bcr4 – Tetratricopeptide repeat protein in Bordetella pertussis

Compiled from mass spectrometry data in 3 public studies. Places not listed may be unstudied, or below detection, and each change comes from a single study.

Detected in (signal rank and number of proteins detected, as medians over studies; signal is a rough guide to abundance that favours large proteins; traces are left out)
cultured cells | #940 of 1500 (3 studies, 300 to 1600)

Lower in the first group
JN1 rplN 5'-UTR mutant vs wild type, in Bordetella pertussis Tohama I bacterial cells grown in Stainer-Scholte medium: 6.9× (n=3)
JN1 rplN 5'-UTR mutant vs wild type, in TCA-precipitated culture supernatant of Bordetella pertussis Tohama I grown in Stainer-Scholte medium: 8.8× (n=3)